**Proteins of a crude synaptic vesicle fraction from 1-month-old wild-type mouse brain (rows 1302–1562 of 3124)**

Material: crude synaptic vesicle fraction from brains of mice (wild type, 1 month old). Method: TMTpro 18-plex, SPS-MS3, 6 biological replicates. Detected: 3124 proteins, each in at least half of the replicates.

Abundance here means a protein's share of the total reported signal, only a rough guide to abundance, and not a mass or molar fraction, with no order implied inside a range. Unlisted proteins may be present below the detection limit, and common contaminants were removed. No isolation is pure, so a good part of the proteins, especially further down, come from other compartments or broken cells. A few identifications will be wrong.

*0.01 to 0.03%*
Abhd16a (Phosphatidylserine lipase ABHD16A): known location: membrane; Ablim1 (Actin-binding LIM protein 1): known location: cytoplasm and cytoskeleton; Acaca (Acetyl-CoA carboxylase 1): known location: cytoplasm and cytosol; Acadvl (Very long-chain specific acyl-CoA dehydrogenase, mitochondrial): known location: mitochondrion; Acbd5 (Acyl-CoA-binding domain-containing protein 5): known location: peroxisome; Acot13 (Acyl-coenzyme A thioesterase 13): known location: cytoplasm and cytosol; Acsl3 (Fatty acid CoA ligase Acsl3): known location: mitochondrion and peroxisome; Actr10 (Actin-related protein 10): known location: cytoplasm and cytoskeleton; Adgrb3 (Adhesion G protein-coupled receptor B3): known location: cell membrane; Adissp (Adipose-secreted signaling protein): known location: secreted; Adsl (Adenylosuccinate lyase); Agap2 (Arf-GAP with GTPase, ANK repeat and PH domain-containing protein 2): known location: cytoplasm and nucleus; Ahsa1 (Activator of 90 kDa heat shock protein ATPase homolog 1): known location: cytoplasm and cytosol; Aifm3 (Apoptosis-inducing factor 3): known location: mitochondrion; Aimp1 (Aminoacyl tRNA synthase complex-interacting multifunctional protein 1): known location: nucleus and cytoplasm.
Akr1b1 (Aldo-keto reductase family 1 member B1): known location: cytoplasm; Anp32a (Acidic leucine-rich nuclear phosphoprotein 32 family member A): known location: nucleus and cytoplasm; Ap1g1 (AP-1 complex subunit gamma-1): known location: Golgi and cytoplasmic vesicle; Aplp1 (Amyloid beta precursor like protein 1): known location: cell membrane and cytoplasm; Apoe (Apolipoprotein E): known location: secreted and extracellular space; Arhgap39 (Rho GTPase-activating protein 39): known location: nucleus; Arhgap44 (Rho GTPase-activating protein 44): known location: cell projection and dendritic spine; Arhgap5 (Rho GTPase-activating protein 5): known location: cytoplasm and cell membrane; Arhgef12 (Rho guanine nucleotide exchange factor 12): known location: cytoplasm and membrane; Arhgef33 (Rho guanine nucleotide exchange factor 33); Armc10 (Armadillo repeat-containing protein 10): known location: endoplasmic reticulum and mitochondrion; Arpc5l (Actin-related protein 2/3 complex subunit 5-like protein): known location: cytoplasm and cytoskeleton; Asap2 (Arf-GAP with SH3 domain, ANK repeat and PH domain-containing protein 2): known location: cytoplasm and Golgi; Atp13a1 (Endoplasmic reticulum transmembrane helix translocase): known location: endoplasmic reticulum; Atp5mk (ATP synthase F(0) complex subunit k, mitochondrial): known location: mitochondrion.
Bag5 (BAG family molecular chaperone regulator 5); Bltp1 (Bridge-like lipid transfer protein family member 1): known location: cell membrane and endoplasmic reticulum; Blvra (Biliverdin reductase A): known location: cytoplasm and cytosol; Cacna2d2 (Voltage-dependent calcium channel subunit alpha-2/delta-2): known location: membrane; Cacnb3 (Voltage-dependent L-type calcium channel subunit beta-3): known location: cytoplasm; Capn1 (Calpain-1 catalytic subunit): known location: cytoplasm and cell membrane; Capn2 (Calpain-2 catalytic subunit): known location: cytoplasm and cell membrane; Cbarp (Voltage-dependent calcium channel beta subunit-associated regulatory protein): known location: cytoplasmic vesicle and secretory vesicle; Ccdc136 (Coiled-coil domain-containing protein 136): known location: cytoplasmic vesicle and secretory vesicle; Ccdc47 (PAT complex subunit CCDC47): known location: endoplasmic reticulum and rough endoplasmic reticulum membrane; Ccz1 (Vacuolar fusion protein CCZ1 homolog): known location: lysosome; Cd82 (CD82 antigen): known location: cell membrane and cytoplasmic vesicle; Cd9 (CD9 antigen): known location: cell membrane and membrane; Cdc42bpb (Serine/threonine-protein kinase MRCK beta): known location: cytoplasm and cell membrane; Cdc42ep4 (Cdc42 effector protein 4): known location: endomembrane system and cytoplasm.
Clmn (Calmin): known location: membrane and cytoplasm; Clybl (Citramalyl-CoA lyase, mitochondrial): known location: mitochondrion; Cntn4 (Contactin-4): known location: cell membrane and secreted; Cops5 (COP9 signalosome complex subunit 5): known location: cytoplasm and cytosol; Coq9 (Ubiquinone biosynthesis protein COQ9, mitochondrial): known location: mitochondrion; Cox6c (Cytochrome c oxidase subunit 6C): known location: mitochondrion; Cpm (Carboxypeptidase M): known location: cell membrane; Cpne2 (Copine-2): known location: cytoplasm and nucleus; Cpne4 (Copine-4); Cpt1c (Palmitoyl thioesterase CPT1C): known location: synapse and cell projection; Cryab (Alpha-crystallin B chain): known location: cytoplasm and cytosol; Ctsb (Cathepsin B): known location: lysosome and melanosome; Cttnbp2 (Cortactin-binding protein 2): known location: cytoplasm and cell cortex; Cyb5a (Cytochrome b5): known location: endoplasmic reticulum and microsome membrane; Cyld (Ubiquitin carboxyl-terminal hydrolase CYLD): known location: cytoplasm and perinuclear region.
Dagla (Diacylglycerol lipase-alpha): known location: cell membrane and cell projection; Dclk2 (Serine/threonine-protein kinase DCLK2): known location: cytoplasm and cytoskeleton; Ddx6 (Probable ATP-dependent RNA helicase DDX6): known location: cytoplasm and p-body; Dgkz (Diacylglycerol kinase zeta): known location: nucleus and cytoplasm; Dip2a (Disco-interacting protein 2 homolog A): known location: cell membrane and mitochondrion; Dmac2l (ATP synthase subunit s, mitochondrial): known location: mitochondrion; Dmtn (Dematin): known location: cytoplasm and cytosol; Dnaja3 (DnaJ homolog subfamily A member 3, mitochondrial): known location: mitochondrion and cytoplasm; Dnajb4 (DnaJ homolog subfamily B member 4): known location: cytoplasm and cell membrane; Dnpep (Aspartyl aminopeptidase): known location: cytoplasm; Dock1 (Dedicator of cytokinesis protein 1): known location: cytoplasm and membrane; Drg2 (Developmentally-regulated GTP-binding protein 2): known location: nucleus and cytoplasm; Dtd1 (D-aminoacyl-tRNA deacylase 1): known location: nucleus and cytoplasm; Ehd4 (EH domain-containing protein 4): known location: early endosome membrane and recycling endosome membrane; Eif4g1 (Eukaryotic translation initiation factor 4 gamma 1): known location: cytoplasm and nucleus.
Eif4h (Eukaryotic translation initiation factor 4H): known location: cytoplasm and perinuclear region; Eif5 (Eukaryotic translation initiation factor 5): known location: cytoplasm; Elavl4 (ELAV-like protein 4): known location: cytoplasm and perikaryon; Emc3 (ER membrane protein complex subunit 3): known location: endoplasmic reticulum; Epb41 (Protein 4.1): known location: nucleus and cytoplasm; Ephb2 (Ephrin type-B receptor 2): known location: cell membrane and cell projection; Epm2aip1 (EPM2A-interacting protein 1): known location: endoplasmic reticulum; Eprs1 (Bifunctional glutamate/proline--tRNA ligase): known location: cytoplasm and cytosol; Ergic1 (Endoplasmic reticulum-Golgi intermediate compartment protein 1): known location: endoplasmic reticulum and Golgi; Ermp1 (Endoplasmic reticulum metallopeptidase 1): known location: endoplasmic reticulum; Esyt2 (Extended synaptotagmin-2): known location: cell membrane and endoplasmic reticulum; Exog (Nuclease EXOG, mitochondrial): known location: mitochondrion; Fads2 (Acyl-CoA 6-desaturase): known location: endoplasmic reticulum; Faf2 (FAS-associated factor 2): known location: cytoplasm and lipid droplet; Fbxl16 (F-box/LRR-repeat protein 16).
Fibp (Acidic fibroblast growth factor intracellular-binding protein): known location: nucleus and endomembrane system; Fkbp2 (Peptidyl-prolyl cis-trans isomerase FKBP2): known location: endoplasmic reticulum; Folh1 (Glutamate carboxypeptidase 2): known location: cell membrane; Fry (Protein furry homolog): known location: cytoplasm and cytoskeleton; Fxyd6 (FXYD domain-containing ion transport regulator 6): known location: cell membrane; Gabrb3 (Gamma-aminobutyric acid receptor subunit beta-3): known location: postsynaptic cell membrane and cell membrane; Gatd1 (Glutamine amidotransferase-like class 1 domain-containing protein 1): known location: secreted and early endosome; Gba1 (Lysosomal acid glucosylceramidase): known location: lysosome; Get3 (ATPase GET3): known location: cytoplasm and endoplasmic reticulum; Gmfb (Glia maturation factor beta); Gramd1b (Protein Aster-B): known location: endoplasmic reticulum and cell membrane; Grb2 (Growth factor receptor-bound protein 2): known location: nucleus and cytoplasm; Grid1 (Glutamate receptor ionotropic, delta-1): known location: postsynaptic cell membrane; Grk2 (Beta-adrenergic receptor kinase 1): known location: cytoplasm and cell membrane; Grm2 (Metabotropic glutamate receptor 2): known location: cell membrane and synapse.
Gsta4 (Glutathione S-transferase A4): known location: cytoplasm; Hars2 (Histidine--tRNA ligase, mitochondrial): known location: mitochondrion; Hspa2 (Heat shock-related 70 kDa protein 2): known location: cytoplasm and cytoskeleton; Htt (Huntingtin): known location: cytoplasm and nucleus; Igsf21 (Immunoglobulin superfamily member 21): known location: postsynaptic cell membrane; Impa1 (Inositol monophosphatase 1): known location: cytoplasm; Impact (Protein IMPACT): known location: cytoplasm; Itfg1 (T-cell immunomodulatory protein): known location: secreted and membrane; Itm2c (Integral membrane protein 2C): known location: lysosome and cell membrane; Itpa (Inosine triphosphate pyrophosphatase): known location: cytoplasm; Itpka (Inositol-trisphosphate 3-kinase A): known location: cytoplasm and cytoskeleton; Kcnj4 (Inward rectifier potassium channel 4): known location: cell membrane and postsynaptic cell membrane; Kiaa0513 (Uncharacterized protein KIAA0513); Kit (Mast/stem cell growth factor receptor Kit): known location: cell membrane and cytoplasm; Kpna1 (Importin subunit alpha-5): known location: cytoplasm and nucleus.
Lamp2 (Lysosome-associated membrane glycoprotein 2): known location: lysosome and endosome membrane; Lnpep (Leucyl-cystinyl aminopeptidase): known location: cell membrane and endomembrane system; Lnpk (Endoplasmic reticulum junction formation protein lunapark): known location: endoplasmic reticulum; Lpgat1 (Acyl-CoA:lysophosphatidylglycerol acyltransferase 1): known location: endoplasmic reticulum; Lrrc4c (Leucine-rich repeat-containing protein 4C): known location: postsynaptic cell membrane; Lrrtm1 (Leucine-rich repeat transmembrane neuronal protein 1): known location: cell membrane and postsynaptic cell membrane; Lypla1 (Acyl-protein thioesterase 1): known location: cytoplasm and cell membrane; Map7d2 (MAP7 domain-containing protein 2): known location: cytoplasm and cytoskeleton; Mark1 (Serine/threonine-protein kinase MARK1): known location: cell membrane and cytoplasm; Mcam (Cell surface glycoprotein MUC18): known location: membrane; Mccc2 (Methylcrotonoyl-CoA carboxylase beta chain, mitochondrial): known location: mitochondrion; Me2 (NAD-dependent malic enzyme, mitochondrial): known location: mitochondrion; Mgst3 (Glutathione S-transferase 3, mitochondrial): known location: mitochondrion; Mical3 ([F-actin]-monooxygenase MICAL3): known location: cytoplasm and cell cortex; Mmut (Methylmalonyl-CoA mutase, mitochondrial): known location: mitochondrion and cytoplasm.
Mpc1 (Mitochondrial pyruvate carrier 1): known location: mitochondrion; Mrpl46 (Large ribosomal subunit protein mL46): known location: mitochondrion; mt-Co3 (Cytochrome c oxidase subunit 3): known location: mitochondrion; Ncln (BOS complex subunit NCLN): known location: endoplasmic reticulum; Ndufb3 (NADH dehydrogenase [ubiquinone] 1 beta subcomplex subunit 3): known location: mitochondrion; Ndufb4 (NADH dehydrogenase [ubiquinone] 1 beta subcomplex subunit 4): known location: mitochondrion; Necab2 (N-terminal EF-hand calcium-binding protein 2): known location: cytoplasm and cell projection; Nedd4 (E3 ubiquitin-protein ligase NEDD4): known location: cytoplasm and nucleus; Nhlrc2 (NHL repeat-containing protein 2): known location: cytoplasm and cytosol; Nos1 (Nitric oxide synthase 1): known location: cell membrane and sarcolemma; Nqo1 (NAD(P)H dehydrogenase [quinone] 1): known location: cytoplasm and cytosol; Nsdhl (Sterol-4-alpha-carboxylate 3-dehydrogenase, decarboxylating): known location: endoplasmic reticulum and lipid droplet; Nsfl1c (NSFL1 cofactor p47): known location: nucleus and Golgi; Ntng1 (Netrin-G1): known location: cell membrane; Nudt16 (U8 snoRNA-decapping enzyme): known location: nucleus and nucleolus.
Oat (Ornithine aminotransferase, mitochondrial): known location: mitochondrion; Ociad2 (OCIA domain-containing protein 2): known location: endosome and mitochondrion; Osbp (Oxysterol-binding protein 1): known location: cytoplasm and cytosol; Osbpl10 (Oxysterol-binding protein-related protein 10): known location: cytoplasm and cytoskeleton; Ostf1 (Osteoclast-stimulating factor 1): known location: cytoplasm; Pacsin2 (Protein kinase C and casein kinase substrate in neurons protein 2): known location: cytoplasm and cytoskeleton; Padi2 (Protein-arginine deiminase type-2): known location: cytoplasm; Pank4 (4'-phosphopantetheine phosphatase): known location: cytoplasm; Pdcd6 (Programmed cell death protein 6): known location: endoplasmic reticulum and cytoplasmic vesicle; Pde1b (Dual specificity calcium/calmodulin-dependent 3',5'-cyclic nucleotide phosphodiesterase 1B): known location: cytoplasm and cytosol; Pdk2 ([Pyruvate dehydrogenase (acetyl-transferring)] kinase isozyme 2, mitochondrial): known location: mitochondrion; Pdp1 ([Pyruvate dehydrogenase [acetyl-transferring]]-phosphatase 1, mitochondrial): known location: mitochondrion; Pdxp (Chronophin): known location: cytoplasm and cytosol; Pfdn2 (Prefoldin subunit 2): known location: nucleus and cytoplasm; Pfdn5 (Prefoldin subunit 5): known location: nucleus.
Pgs1 (CDP-diacylglycerol--glycerol-3-phosphate 3-phosphatidyltransferase, mitochondrial): known location: mitochondrion; Phpt1 (14 kDa phosphohistidine phosphatase): known location: cytoplasm; Pik3r4 (Phosphoinositide 3-kinase regulatory subunit 4): known location: late endosome and cytoplasmic vesicle; Pin1 (Peptidyl-prolyl cis-trans isomerase NIMA-interacting 1): known location: nucleus and cytoplasm; Pitpnm2 (Membrane-associated phosphatidylinositol transfer protein 2): known location: endomembrane system and cytoplasm; Pkp4 (Plakophilin-4): known location: cell junction and desmosome; Plaa (Phospholipase A-2-activating protein): known location: nucleus and cytoplasm; Plpp3 (Phospholipid phosphatase 3): known location: cell membrane and basolateral cell membrane; Pnpla8 (Calcium-independent phospholipase A2-gamma): known location: endoplasmic reticulum and mitochondrion; Ppm1a (Protein phosphatase 1A): known location: nucleus and cytoplasm; Ppm1h (Protein phosphatase 1H): known location: nucleus and cytoplasm; Ppme1 (Protein phosphatase methylesterase 1); Ppp1r21 (Protein phosphatase 1 regulatory subunit 21): known location: early endosome; Preb (Guanine nucleotide-exchange factor SEC12): known location: endoplasmic reticulum and nucleus; Prepl (Prolyl endopeptidase-like): known location: cytoplasm and cytosol.
Prkca (Protein kinase C alpha type): known location: cytoplasm and cell membrane; Prnp (Major prion protein): known location: cell membrane and Golgi; Prom1 (Prominin-1): known location: apical cell membrane and cell projection; Prpf19 (Pre-mRNA-processing factor 19): known location: nucleus and nucleoplasm; Psma4 (Proteasome subunit alpha type-4): known location: cytoplasm and nucleus; Psmd13 (26S proteasome non-ATPase regulatory subunit 13); Ptgr2 (Prostaglandin reductase 2): known location: cytoplasm; Ptk2 (Focal adhesion kinase 1): known location: cell junction and focal adhesion; Ptpn5 (Tyrosine-protein phosphatase non-receptor type 5): known location: endoplasmic reticulum and cytoplasm; Ptpn9 (Tyrosine-protein phosphatase non-receptor type 9): known location: cytoplasm; Ptpre (Receptor-type tyrosine-protein phosphatase epsilon): known location: cell membrane and cytoplasm; Rab31 (Ras-related protein Rab-31): known location: early endosome and Golgi; Rab4b (Ras-related protein Rab-4B): known location: cell membrane and early endosome membrane; Rab8b (Ras-related protein Rab-8B): known location: cell membrane and cytoplasmic vesicle; Rabep1 (Rab GTPase-binding effector protein 1): known location: cytoplasm and early endosome.
Rabgap1 (Rab GTPase-activating protein 1): known location: cytoplasm and cytosol; Ralgapa1 (Ral GTPase-activating protein subunit alpha-1): known location: cytoplasm and nucleus; Retreg2 (Reticulophagy regulator 2): known location: endoplasmic reticulum; Rhot1 (Mitochondrial Rho GTPase 1): known location: mitochondrion; Rnf14 (E3 ubiquitin-protein ligase RNF14): known location: cytoplasm and nucleus; Rnpep (Aminopeptidase B): known location: secreted; Rpl18 (Large ribosomal subunit protein eL18): known location: cytoplasm and cytosol; Rpl18a (Large ribosomal subunit protein eL20): known location: cytoplasm; Rpl21 (Large ribosomal subunit protein eL21): known location: cytoplasm and cytosol; Rpl28 (Large ribosomal subunit protein eL28): known location: cytoplasm; Rrbp1 (Ribosome-binding protein 1): known location: endoplasmic reticulum; S100a16 (Protein S100-A16): known location: nucleus and nucleolus; Scn2b (Sodium channel regulatory subunit beta-2): known location: cell membrane and cell projection; Serpina1a (Alpha-1-antitrypsin 1-1): known location: secreted; Serpinb1a (Leukocyte elastase inhibitor A): known location: secreted and cytoplasm.
Sgta (Small glutamine-rich tetratricopeptide repeat-containing protein alpha): known location: cytoplasm and nucleus; Sh3kbp1 (SH3 domain-containing kinase-binding protein 1): known location: cytoplasm and cytoskeleton; Shroom2 (Protein Shroom2): known location: apical cell membrane and cell junction; Slc24a2 (Sodium/potassium/calcium exchanger 2): known location: cell membrane; Slc25a23 (Mitochondrial adenyl nucleotide antiporter SLC25A23): known location: mitochondrion; Slc27a1 (Long-chain fatty acid transport protein 1): known location: cell membrane and mitochondrion; Slc39a12 (Zinc transporter ZIP12): known location: membrane; Slc44a1 (Choline transporter-like protein 1): known location: cell membrane and mitochondrion; Slc4a8 (Electroneutral sodium bicarbonate exchanger 1): known location: cell membrane and apical cell membrane; Slc6a9 (Sodium- and chloride-dependent glycine transporter 1): known location: cell membrane; Snta1 (Alpha-1-syntrophin): known location: cell membrane and sarcolemma; Spg7 (Mitochondrial inner membrane m-AAA protease component paraplegin): known location: mitochondrion; Stim1 (Stromal interaction molecule 1): known location: cell membrane and endoplasmic reticulum; Strn (Striatin): known location: cytoplasm and membrane; Susd2 (Sushi domain-containing protein 2): known location: cell membrane.
Syngr1 (Synaptogyrin-1): known location: cytoplasmic vesicle and secretory vesicle; Synj2bp (Synaptojanin-2-binding protein): known location: mitochondrion and cytoplasm; Synpo (Synaptopodin): known location: cytoplasm and cytoskeleton; Synpr (Synaptoporin): known location: cytoplasmic vesicle and secretory vesicle; Syt17 (Synaptotagmin-17): known location: membrane; Tars1 (Threonine--tRNA ligase 1, cytoplasmic): known location: cytoplasm; Tbc1d10b (TBC1 domain family member 10B): known location: cytoplasm; Tcp11l1 (T-complex protein 11-like protein 1); Tenm2 (Teneurin-2): known location: cell membrane and presynaptic cell membrane; Thop1 (Thimet oligopeptidase): known location: cytoplasm; Timm13 (Mitochondrial import inner membrane translocase subunit Tim13): known location: mitochondrion; Timm9 (Mitochondrial import inner membrane translocase subunit Tim9): known location: mitochondrion; Tiprl (TIP41-like protein): known location: cytoplasm; Tmem63b (Mechanosensitive cation channel TMEM63B): known location: cell membrane and endoplasmic reticulum; Tmem87a (Transmembrane protein 87A): known location: cell membrane and Golgi.
Tpd52l2 (Tumor protein D54); Tprg1l (Tumor protein p63-regulated gene 1-like protein): known location: cytoplasmic vesicle and secretory vesicle; Trap1 (Heat shock protein 75 kDa, mitochondrial): known location: mitochondrion; Txn (Thioredoxin): known location: nucleus and cytoplasm; U2af2 (Splicing factor U2AF 65 kDa subunit): known location: nucleus; Ubap2l (Ubiquitin-associated protein 2-like): known location: nucleus and chromosome; Ube2o ((E3-independent) E2 ubiquitin-conjugating enzyme UBE2O): known location: cytoplasm and nucleus; Ubxn6 (UBX domain-containing protein 6): known location: cytoplasm and cytosol; Uchl5 (Ubiquitin carboxyl-terminal hydrolase isozyme L5): known location: cytoplasm and nucleus; Ufl1 (E3 UFM1-protein ligase 1): known location: endoplasmic reticulum and cytoplasm; Ufsp2 (Ufm1-specific protease 2): known location: endoplasmic reticulum and cytoplasm; Uqcrq (Cytochrome b-c1 complex subunit 8): known location: mitochondrion; Vgf (Neurosecretory protein VGF): known location: secreted and cytoplasmic vesicle; Vps13a (Intermembrane lipid transfer protein VPS13A): known location: mitochondrion and endoplasmic reticulum; Vps26a (Vacuolar protein sorting-associated protein 26A): known location: cytoplasm and endosome membrane.
Vps37b (Vacuolar protein sorting-associated protein 37B): known location: late endosome membrane; Vps41 (Vacuolar protein sorting-associated protein 41 homolog): known location: endosome membrane and late endosome membrane; Vps50 (Syndetin): known location: recycling endosome and membrane; Vps53 (Vacuolar protein sorting-associated protein 53 homolog): known location: Golgi and endosome membrane; Xpnpep1 (Xaa-Pro aminopeptidase 1): known location: cytoplasm and cytosol; Zmpste24 (CAAX prenyl protease 1 homolog): known location: endoplasmic reticulum and nucleus.